TG 51:1

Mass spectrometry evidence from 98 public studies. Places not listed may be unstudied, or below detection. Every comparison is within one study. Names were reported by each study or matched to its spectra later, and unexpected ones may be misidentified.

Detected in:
blood plasma (Homo sapiens) — 15 studies
liver (Mus musculus) — 8 studies
blood serum (Homo sapiens) — 7 studies
blood plasma (Mus musculus) — 6 studies
subcutaneous adipose tissue (Homo sapiens) — 3 studies
feces (Homo sapiens) — 3 studies
sciatic nerve (Mus musculus) — 3 studies
blood plasma (Rattus norvegicus) — 3 studies
visceral adipose tissue (Homo sapiens) — 2 studies
Huh-7 Lok cells (Homo sapiens) — 2 studies
liver (Homo sapiens) — 2 studies
bone marrow-derived macrophages (Mus musculus) — 2 studies
skeletal muscle (Mus musculus) — 2 studies
cecal contents (Mus musculus) — 2 studies
cerebral cortex (Mus musculus) — 2 studies
lung airways (Mus musculus) — 2 studies
liver (Rattus norvegicus) — 2 studies
eggs (Aedes albopictus) — 1 study
blood plasma (Bos taurus) — 1 study
uterine flush (Bos taurus) — 1 study
follicular fluid (Bos taurus) — 1 study
duodenum (Canis lupus familiaris) — 1 study
ileum (Canis lupus familiaris) — 1 study
blood plasma (Canis lupus familiaris) — 1 study
head (Drosophila melanogaster) — 1 study
MDA-MB-468 cells (Homo sapiens) — 1 study
adipocytes (Homo sapiens) — 1 study
urine (Homo sapiens) — 1 study
Huh7 cells (Homo sapiens) — 1 study
GSC 8-11 cells (Homo sapiens) — 1 study
pancreatic cyst fluid (Homo sapiens) — 1 study
skeletal muscle (Homo sapiens) — 1 study
muscle (Homo sapiens) — 1 study
K562 cells (Homo sapiens) — 1 study
tongue (Homo sapiens) — 1 study
CD4+ T cells (Homo sapiens) — 1 study
breast milk (Homo sapiens) — 1 study
prostate (Homo sapiens) — 1 study
22Rv1 cells (Homo sapiens) — 1 study
HCT116 cells (Homo sapiens) — 1 study
intestinal lumen (Homo sapiens) — 1 study
stool (Homo sapiens) — 1 study
thyroid (Homo sapiens) — 1 study
frontal cortex (Homo sapiens) — 1 study
Hep3B cells (Homo sapiens) — 1 study
HT-1080 cells (Homo sapiens) — 1 study
juvenile whole animal (Metacarcinus magister) — 1 study
distal small intestine (Mus musculus) — 1 study
dorsal root ganglion (Mus musculus) — 1 study
retina (Mus musculus) — 1 study
macrophages (Mus musculus) — 1 study
epididymal adipose tissue (Mus musculus) — 1 study
cecum (Mus musculus) — 1 study
cecum (Mus musculus with Bacteroides thetaiotaomicron) — 1 study
kidney (Mus musculus) — 1 study
blood serum (Mus musculus) — 1 study
blood serum (Mus musculus with Toxoplasma gondii) — 1 study
heart (Mus musculus) — 1 study
inguinal adipose tissue (Mus musculus) — 1 study
perigonadal adipose tissue (Mus musculus) — 1 study
heart ventricle (Mus musculus) — 1 study
MC38 tumor (Mus musculus) — 1 study
visceral adipose tissue (Mus musculus) — 1 study
feces (Mus musculus) — 1 study
CD4+ T cells (Mus musculus) — 1 study
portal vein plasma (Mus musculus) — 1 study
supraspinatus muscle (Rattus norvegicus) — 1 study
distal colon (Rattus norvegicus) — 1 study
colon (Rattus norvegicus) — 1 study
intestinal neoplasm (Rattus norvegicus) — 1 study
blood serum (Rattus norvegicus) — 1 study
gastrocnemius muscle (Rattus norvegicus) — 1 study
kidney (Rattus norvegicus) — 1 study
feces (microbial community with Homo sapiens) — 1 study

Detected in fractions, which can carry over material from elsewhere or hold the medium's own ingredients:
culture medium (Homo sapiens) — 1 study
skeletal muscle, mitochondria (Homo sapiens) — 1 study
frontal cortex, extracellular vesicles (Homo sapiens) — 1 study
kidney cortex, mitochondria (Rattus norvegicus) — 1 study
cultured cells, culture medium (Veillonella parvula) — 1 study

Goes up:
diabetic (type 1 diabetes) vs non-diabetic [plasma of 36-week-old non-obese diabetic (NOD) mice]: 2.6x (n=30)
enteral nutrition diet vs omnivore diet, day 5 [blood plasma of healthy adult volunteers]: 2x (n=9)
after meal vs before meal, control low-fat diet [blood plasma of rats fed a low-fat control diet]: 2x (n=10)
after meal vs before meal, high-fat diet [blood plasma of rats fed a high-fat diet]: 2.4x (n=10)
high-fat diet vs low-fat control diet, before meal [blood plasma of rats fed a high-fat diet vs blood plasma of rats fed a low-fat control diet]: 2.1x (n=10)
high-fat diet vs low-fat control diet, after meal [blood plasma of rats fed a high-fat diet vs blood plasma of rats fed a low-fat control diet]: 2.1x (n=10)
streptozotocin-induced diabetes (16 weeks) vs non-diabetic vehicle [blood plasma of adult male FVB/NJ mice]: 5.7x (n=6)
high-fat diet vs control diet, at 16 weeks [dorsal root ganglia of male C57BL/6 mice]: 3.9x (n=10)
high-fat diet vs control diet, at 24 weeks [dorsal root ganglia of male C57BL/6 mice]: 2.5x (n=10)
outer layer of 3D spheroid vs 2D monolayer [human HCT 116 colon carcinoma cells]: 2.8x (n=4)
infarct region 3 h after ischemia/reperfusion vs sham control [left ventricle heart tissue of mice]: 8.8x (n=6)
infarct region 24 h after ischemia/reperfusion vs sham control [left ventricle heart tissue of mice]: 2.3x (n=6)
infarct region 7 days after ischemia/reperfusion vs sham control [left ventricle heart tissue of mice]: 1.7x (n=6)
border region 3 h after ischemia/reperfusion vs sham control [left ventricle heart tissue of mice]: 6.2x (n=6)
PFOA vs vehicle [liver of male humanized PPARa mice]: 2.3x (n=5)
high-fat diet vs control diet after lactation, control diet from mother and during lactation [liver of adult male C57BL/6JRcc mice]: 2.2x (n=3)
high-fat diet for offspring vs control diet, mothers on control diet [liver of adult male C57BL/6 mice]: 5.2x (n=5)
maternal high-fat diet vs maternal control diet, offspring on control diet [liver of adult male C57BL/6 mice]: 4.4x (n=5)
high-fat diet for mother and offspring vs control diet for both [liver of adult male C57BL/6 mice]: 6.4x (n=4)
high-fat diet for mother and offspring vs control diet for both, in macrophage Hif1a knockout [liver of adult male C57BL/6 mice]: 12x (n=5)
370 µM homocysteine for 8 h vs 100 µM methionine at 0 h [human MDA-MB-468 breast cancer cells]: 1.6x (n=3)
prostate cancer vs adjacent benign tissue [prostate tissue from prostate cancer patients]: 1.6x (n=48)
60 days after rotator cuff tear vs before tear [left supraspinatus muscle of rats]: 3.7x (n=5)
high fat diet vs control diet [visceral adipose tissue of C57BL/6 mice bearing MC38 tumors]: 2.4x (n=5)

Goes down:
6 months vs baseline on the Ornish diet [plasma of obese postmenopausal breast cancer survivors on the Ornish diet weight-loss program]: 1.9x (n=10)
high-fat diet vs control diet, at 16 weeks [blood plasma of male C57BL/6 mice]: 3x (n=10)
high-fat diet vs control diet, at 24 weeks [blood plasma of male C57BL/6 mice]: 1.8x (n=8)
vegan diet vs omnivore diet, day 5 [blood plasma of healthy adult volunteers]: 5.9x (n=9)
alkylglycerol diet vs standard chow, in dilated cardiomyopathy [blood plasma of 26-week-old male mice]: 1.6x (n=8)
repeated closed-head impacts vs sham, 4 h after [serum of adult male and female Sprague-Dawley rats]: 1.9x (n=11)
aged (112 weeks) vs young (8 weeks) [cerebral cortex of male C57BL/6J mice]: 1.5x (n=5)
diet reversal to 10% fat vs continued high-fat diet, at 24 weeks [dorsal root ganglia of male C57BL/6 mice]: 3.1x (n=10)
diet reversal to 10% fat vs continued high-fat diet, both with streptozotocin, at 24 weeks [dorsal root ganglia of male C57BL/6 mice]: 1.8x (n=10)
specific-pathogen-free microbiota vs germ-free [feces of adult C57BL/6 mice]: 4.2x (n=6)
glial Ak1 knockdown vs control [heads of adult Drosophila melanogaster]: 1.5x (n=3)
aged (112 weeks) vs young (8 weeks) [liver of male C57BL/6J mice]: 2x (n=5)
macrophage Hif1a knockout vs wild type, maternal high-fat diet and control diet for offspring [liver of adult male C57BL/6 mice]: 3.6x (n=5)